## Protein content of triceps muscle from wild-type domestic pigs [1-238 of 953]

Triceps muscle of the forelimb was sampled from wild-type domestic pigs, the healthy controls in a study of a Duchenne muscular dystrophy pig model. Whole-tissue lysates were digested and the proteins quantified by label-free mass spectrometry.

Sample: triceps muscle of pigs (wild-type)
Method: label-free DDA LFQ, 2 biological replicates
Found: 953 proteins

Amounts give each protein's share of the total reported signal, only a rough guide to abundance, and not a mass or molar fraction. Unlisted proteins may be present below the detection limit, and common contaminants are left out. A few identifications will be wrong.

Myosin-4 (MYH4): 24%
Actin, alpha skeletal muscle (ACTA1): 7.6%
titin (XP_020931560.1): 6.6%
Creatine kinase M-type (CKM): 5.1%
myosin light chain 1/3, skeletal muscle isoform (NP_999539.2): 3.8%
Glyceraldehyde-3-phosphate dehydrogenase (GAPDH): 3.8%
Myosin-1 (MYH1): 3.7%
fructose-bisphosphate aldolase A isoform X4 (XP_020943663.1): 3%
myosin regulatory light chain 2, skeletal muscle isoform (NP_001006592.1): 2.8%
pyruvate kinase PKM isoform X7 (XP_020954782.1): 2.4%
Beta-enolase (ENO3): 2.3%
L-lactate dehydrogenase A chain (LDHA): 2.1%
glycogen phosphorylase, muscle form (XP_003122636.2): 2%
tropomyosin beta chain isoform X2 (XP_005660264.1): 1.8%
alpha-actinin-3 isoform X2 (XP_003122540.1): 1.4%
sarcoplasmic/endoplasmic reticulum calcium ATPase 1 isoform X1 (XP_020941340.1): 1.3%
tropomyosin alpha-1 chain isoform X2 (XP_020939594.1): 1.3%
nebulin (XP_020931125.1): 1.2%
troponin T, fast skeletal muscle isoform X36 (XP_020937506.1): 1.2%
hemoglobin subunit alpha-like (XP_020942626.1): 0.97%
Albumin (ALB): 0.95%
Triosephosphate isomerase (TPI1): 0.95%
Myosin-7 (MYH7): 0.85%
Hemoglobin subunit beta (HBB): 0.85%
phosphoglycerate mutase 2 isoform X1 (XP_020934104.1): 0.77%
myosin-binding protein C, fast-type (XP_003127419.3): 0.75%
Myosin-2 (MYH2): 0.68%
troponin C, skeletal muscle (NP_001001862.1): 0.64%
phosphoglucomutase-1 isoform X2 (XP_020949232.1): 0.6%
myomesin-2 (XP_020931561.1): 0.56%
Phosphoglycerate kinase 1 (PGK1): 0.54%
Carbonic anhydrase 3 (CA3): 0.52%
Adenylate kinase isoenzyme 1 (AK1): 0.51%
Glucose-6-phosphate isomerase (GPI): 0.44%
filamin-C isoform X5 (XP_005657826.1): 0.42%
calsequestrin-1 isoform X1 (XP_020944232.1): 0.39%
alpha-actinin-2 (NP_001230595.1): 0.38%
troponin I, fast skeletal muscle (NP_001027530.1): 0.38%
LIM domain-binding protein 3 (XP_005657482.2): 0.37%
ATP-dependent 6-phosphofructokinase, muscle type (PFKM): 0.37%
myosin-13 (XP_020921943.1): 0.28%
Myozenin-1 (MYOZ1): 0.27%
glycerol-3-phosphate dehydrogenase (XP_020946577.1): 0.27%
Myoglobin (MB): 0.25%
four and a half LIM domains protein 1 (NP_999540.1): 0.23%
myomesin-1 isoform X1 (XP_005665357.1): 0.23%
myosin-binding protein C, slow-type isoform X10 (XP_020948346.1): 0.23%
myosin-8 isoform X1 (XP_020921929.1): 0.22%
tropomyosin beta chain isoform X1 (XP_020936634.1): 0.21%
XP_020934123.1: 0.2%
fructose-bisphosphate aldolase C isoform X1 (XP_005657046.1): 0.17%
serotransferrin precursor (NP_001231582.1): 0.16%
alpha-enolase isoform X1 (XP_020950938.1): 0.16%
ATP synthase subunit beta, mitochondrial (XP_001929445.4): 0.15%
elongation factor 1-alpha 2 (XP_020933437.1): 0.14%
Desmin (DES): 0.13%
Tropomyosin alpha-3 chain (TPM3): 0.13%
myosin regulatory light chain 2, ventricular/cardiac muscle isoform isoform X1 (XP_005670706.1): 0.1%
heat shock cognate 71 kDa protein (NP_001230836.1): 0.094%
ATP synthase F(1) complex subunit alpha, mitochondrial (ATP5F1A): 0.092%
malate dehydrogenase, mitochondrial (NP_001231082.1): 0.091%
Heat shock protein beta-1 (HSPB1): 0.089%
collagen alpha-1(I) chain isoform X1 (XP_020922812.1): 0.088%
sarcalumenin isoform X3 (XP_020942363.1): 0.087%
Sarcoplasmic/endoplasmic reticulum calcium ATPase 3 (ATP2A3): 0.086%
parvalbumin alpha isoform X2 (XP_020946619.1): 0.085%
plectin isoform X24 (XP_020946047.1): 0.082%
ryanodine receptor 1 (NP_001001534.1): 0.079%
PDZ and LIM domain protein 5 isoform X8 (XP_020957414.1): 0.079%
myosin-16-like (XP_020943626.1): 0.077%, found in 1 of 2
myosin light chain 3 (NP_001265702.1): 0.076%
myc box-dependent-interacting protein 1 isoform X34 (XP_020930148.1): 0.076%
AMP deaminase 1 isoform X3 (XP_005655471.1): 0.073%
creatine kinase S-type, mitochondrial isoform X1 (XP_020937947.1): 0.07%
elongation factor 1-alpha 1 isoform X1 (XP_005654459.1): 0.066%
ADP/ATP translocase 1 (XP_003133393.1): 0.063%
tripartite motif-containing protein 72 (XP_003124542.3): 0.062%
Aconitate hydratase, mitochondrial (ACO2): 0.061%
PDZ and LIM domain protein 7 isoform X11 (XP_020940050.1): 0.061%
fructose-1,6-bisphosphatase isozyme 2 (NP_001161104.2): 0.06%
obscurin isoform X26 (XP_020939030.1): 0.06%
isocitrate dehydrogenase (NP_001157479.1): 0.055%
Tubulin beta chain (TUBB): 0.052%
Histone H4 (P62802): 0.048%
PDZ and LIM domain protein 3 (PDLIM3): 0.048%
Ubiquitin-ribosomal protein eL40 fusion protein (UBA52/UBC): 0.047%
myosin-binding protein H isoform X1 (XP_005653783.1): 0.047%
elongation factor 2 isoform X1 (XP_003354050.1): 0.046%
collagen alpha-3(VI) chain (XP_020931400.1): 0.045%
phosphatidylethanolamine-binding protein 1 isoform X1 (XP_003132938.1): 0.044%
Aspartate aminotransferase, mitochondrial (GOT2): 0.043%
kelch-like protein 41 (XP_003359596.1): 0.042%
protein DJ-1 (NP_001072131.1): 0.041%
myosin-3 (XP_013836784.2): 0.041%
Aspartate aminotransferase, cytoplasmic (GOT1): 0.04%
Heat shock protein HSP 90-alpha (HSP90AA1): 0.038%
Vimentin (VIM): 0.037%
Malate dehydrogenase, cytoplasmic (MDH1): 0.036%
Actin, cytoplasmic 1 (ACTB): 0.035%
14-3-3 protein epsilon isoform X1 (XP_020923210.1): 0.035%
adenylosuccinate synthetase isozyme 1 isoform X1 (XP_020937155.1): 0.031%
phosphorylase b kinase regulatory subunit alpha, skeletal muscle isoform isoform X5 (XP_020936354.1): 0.031%
myotilin isoform X1 (XP_020932204.1): 0.031%
Annexin A2 (ANXA2): 0.03%
neuroblast differentiation-associated protein AHNAK (XP_013849669.2): 0.03%
Citrate synthase, mitochondrial (CS): 0.029%
Troponin C, slow skeletal and cardiac muscles (TNNC1): 0.029%
C->U-editing enzyme APOBEC-2 (XP_001928934.3): 0.029%
immunoglobulin lambda-like polypeptide 5 precursor (NP_001230248.1): 0.028%
eukaryotic translation initiation factor 5A-1 isoform X2 (XP_020923476.1): 0.027%
Alpha-crystallin B chain (CRYAB): 0.027%
Sarcoplasmic/endoplasmic reticulum calcium ATPase 2 (ATP2A2): 0.027%
tubulin alpha-1A chain (NP_001302639.1): 0.027%
Non-selective voltage-gated ion channel VDAC1 (VDAC1): 0.027%
annexin A6 (XP_005672670.3): 0.026%
heat shock protein beta-6 (XP_003127107.1): 0.026%
cytochrome b-c1 complex subunit 1, mitochondrial isoform X4 (XP_001926664.3): 0.025%
histone H2B type 1-K (XP_020955504.1): 0.025%
14-3-3 protein gamma (XP_005662019.1): 0.025%
troponin I, slow skeletal muscle isoform X1 (XP_020919722.1): 0.023%
Vinculin (VCL): 0.023%
galectin-1 (NP_001001867.1): 0.023%
Troponin T, slow skeletal muscle (TNNT1): 0.022%
Cofilin-2 (CFL2): 0.021%
synaptopodin-2 isoform X1 (XP_020956357.1): 0.021%
Transitional endoplasmic reticulum ATPase (VCP): 0.021%
tropomodulin-4 isoform X1 (XP_005663515.1): 0.021%
Cytochrome c (CYCS): 0.021%
F-actin-capping protein subunit beta (CAPZB): 0.021%
basement membrane-specific heparan sulfate proteoglycan core protein isoform X17 (XP_020951155.1): 0.021%
phosphorylase b kinase regulatory subunit beta isoform X3 (XP_013853733.2): 0.021%
F-actin-capping protein subunit alpha-2 (NP_001090924.1): 0.02%
collagen alpha-2(I) chain precursor (NP_001230584.1): 0.02%
myosin-6 isoform X2 (XP_020954894.1): 0.02%
myozenin-3 isoform X2 (XP_020937987.1): 0.02%
prelamin-A/C isoform X1 (XP_020944105.1): 0.02%
Trifunctional enzyme subunit alpha, mitochondrial (HADHA): 0.019%
O-acetyl-ADP-ribose deacetylase MACROD1 (NP_001191699.1): 0.019%
carnosine synthase 1 isoform X2 (XP_020938417.1): 0.019%
myosin light chain 6B (XP_020948514.1): 0.019%
cytochrome b-c1 complex subunit 2, mitochondrial (XP_003124603.3): 0.019%
peroxiredoxin-2 (NP_001231403.1): 0.019%
Aldo-keto reductase family 1 member B1 (AKR1B1): 0.019%
histone H2A type 2-C (XP_013852658.1): 0.019%
Hemopexin (HPX): 0.018%
Peptidyl-prolyl cis-trans isomerase A (PPIA): 0.018%
Heat shock 70 kDa protein 1B (HSPA1B): 0.018%
cytochrome c oxidase subunit 5A, mitochondrial (XP_005666204.1): 0.018%
synemin (XP_020954007.1): 0.018%
immunoglobulin-like and fibronectin type III domain-containing protein 1 (XP_020920166.1): 0.017%
alpha-actinin-4 isoform X3 (XP_003355931.2): 0.017%
calmodulin (XP_003125211.1): 0.017%
reticulon-4 isoform X3 (XP_005662598.1): 0.017%
alpha-actinin-1 (NP_001229990.1): 0.017%
alpha-2-macroglobulin isoform X2 (XP_020948035.1): 0.016%
UTP--glucose-1-phosphate uridylyltransferase isoform X1 (XP_020941497.1): 0.016%
lactoylglutathione lyase (XP_001927992.1): 0.016%
IgG heavy chain precursor (NP_998993.1): 0.015%
lumican precursor (NP_001230268.1): 0.015%
serpin A3-8 (XP_013833854.1): 0.015%
Fumarate hydratase, mitochondrial (FH): 0.014%
Dihydrolipoyl dehydrogenase, mitochondrial (DLD): 0.014%
glycogen (NP_001182437.1): 0.014%
collagen alpha-1(VI) chain (XP_020926755.1): 0.014%
alpha-2-HS-glycoprotein (XP_005652426.1): 0.014%
synaptophysin-like protein 2 isoform X2 (XP_003125917.1): 0.014%
histone-lysine N-methyltransferase SMYD1 isoform X1 (XP_020941276.1): 0.013%
Succinate dehydrogenase [ubiquinone] flavoprotein subunit, mitochondrial (SDHA): 0.013%
Superoxide dismutase [Cu-Zn] (SOD1): 0.013%
succinate--CoA ligase (XP_020921244.1): 0.013%
Non-selective voltage-gated ion channel VDAC2 (VDAC2): 0.013%
ATP synthase subunit gamma, mitochondrial isoform X3 (XP_020920663.1): 0.013%
mimecan isoform X1 (XP_020941477.1): 0.013%
Hydroxyacyl-coenzyme A dehydrogenase, mitochondrial (HADH): 0.012%
collagen alpha-2(VI) chain (XP_020938158.1): 0.012%
Macrophage migration inhibitory factor (MIF): 0.012%
tubulin beta-4B chain (XP_003122400.2): 0.012%
PDZ and LIM domain protein 7 isoform X6 (XP_020940040.1): 0.012%
Protein-L-isoaspartate(D-aspartate) O-methyltransferase (PCMT1): 0.012%
Decorin (DCN): 0.012%
Fatty acid-binding protein, heart (FABP3): 0.012%
glycogenin-1 isoform X2 (XP_020925256.1): 0.012%
NADH-ubiquinone oxidoreductase 75 kDa subunit, mitochondrial (XP_005672173.1): 0.012%
peptidyl-prolyl cis-trans isomerase FKBP1A (NP_001033089.1): 0.012%
collagen alpha-1(XIV) chain isoform X4 (XP_020946209.1): 0.011%
pyruvate dehydrogenase E1 component subunit beta, mitochondrial (NP_001231327.1): 0.011%
glutathione S-transferase P-like isoform X3 (XP_020938403.1): 0.011%
electron transfer flavoprotein subunit alpha, mitochondrial (NP_001231332.1): 0.011%
60 kDa heat shock protein, mitochondrial (NP_001241645.1): 0.011%
myosin light chain kinase 2, skeletal/cardiac muscle (XP_013840673.2): 0.011%
histone H2A.V (XP_020934317.1): 0.011%
2-oxoglutarate dehydrogenase, mitochondrial isoform X3 (XP_020934722.1): 0.011%
dystrophin isoform X11 (XP_020935213.1): 0.011%
profilin-1 (NP_001231345.1): 0.011%
sepiapterin reductase (XP_003125080.1): 0.01%
L-lactate dehydrogenase B chain (LDHB): 0.01%
Haptoglobin (HP): 0.01%
Small muscular protein (SMPX): 0.01%
ATP synthase subunit d, mitochondrial isoform X2 (XP_020921753.1): 0.0098%
alpha-1-acid glycoprotein isoform X2 (XP_005660429.1): 0.0098%
WD repeat-containing protein 1 (XP_020956671.1): 0.0098%
microtubule-associated protein 4 isoform X15 (XP_020926239.1): 0.0096%
elongation factor 1-delta isoform X2 (XP_020946119.1): 0.0095%
trifunctional enzyme subunit beta, mitochondrial (NP_001335901.1): 0.0095%
cytochrome c oxidase subunit 4 isoform 1, mitochondrial (XP_020949365.1): 0.0094%
elongation factor 1-gamma (XP_005660855.3): 0.0094%
Rab GDP dissociation inhibitor beta (GDI2): 0.0093%
tubulin alpha-4A chain (XP_001928370.3): 0.0091%
poly(rC)-binding protein 1 (XP_003125105.1): 0.0091%
cytochrome c oxidase subunit 6B1 isoform X1 (XP_005664555.1): 0.009%
Fibrillin-1 (FBN1): 0.009%
Aldehyde dehydrogenase, mitochondrial (ALDH2): 0.0089%
troponin T, fast skeletal muscle isoform X37 (XP_020937509.1): 0.0089%, found in 1 of 2
ATP synthase peripheral stalk subunit OSCP, mitochondrial (ATP5PO): 0.0087%
Isocitrate dehydrogenase [NAD] subunit alpha, mitochondrial (IDH3A): 0.0086%
peptidyl-prolyl cis-trans isomerase FKBP3 (NP_001231086.1): 0.0085%
pyruvate dehydrogenase E1 component subunit alpha, somatic form, mitochondrial (XP_003360292.2): 0.0085%
tropomodulin-1 (XP_020922018.1): 0.0085%
Peroxiredoxin-6 (PRDX6): 0.0082%
Acyl-CoA-binding protein (DBI): 0.0082%
eukaryotic initiation factor 4A-II (NP_001093665.1): 0.0082%
fibrinogen beta chain precursor (NP_001231042.1): 0.0081%
laminin subunit gamma-1 precursor (NP_001258644.1): 0.0081%
Serine/threonine-protein phosphatase PP1-beta catalytic subunit (PPP1CB): 0.0081%
voltage-dependent calcium channel subunit alpha-2/delta-1 isoform X17 (XP_020957888.1): 0.0081%
annexin A5 (XP_003129266.2): 0.008%
NAD(P) transhydrogenase, mitochondrial isoform X1 (XP_020932660.1): 0.0079%
superoxide dismutase (NP_999292.2): 0.0079%
starch-binding domain-containing protein 1 (XP_003129141.2): 0.0079%
nuclear transport factor 2 (XP_003126970.2): 0.0079%
polymerase I and transcript release factor (XP_020922642.1): 0.0078%
muscle-related coiled-coil protein (XP_020922357.1): 0.0077%
phosphate carrier protein, mitochondrial (NP_001157984.1): 0.0077%
protein phosphatase 1 regulatory subunit 3A (XP_003360205.2): 0.0077%
synaptopodin 2-like protein isoform X1 (XP_001928618.3): 0.0076%
NADH dehydrogenase (XP_003122486.1): 0.0074%
vitamin D-binding protein (XP_003357019.1): 0.0073%
phosphorylase b kinase gamma catalytic chain, skeletal muscle/heart isoform (NP_001280073.1): 0.0073%

Sarcomere proteins dominate: myosin-4, skeletal actin, titin, myosin light chains and nebulin. Creatine kinase M and glycolytic enzymes are also abundant, as expected in a muscle rich in fast fibres. Haemoglobin alpha and beta and albumin sit near 1%, which reflects blood within the tissue.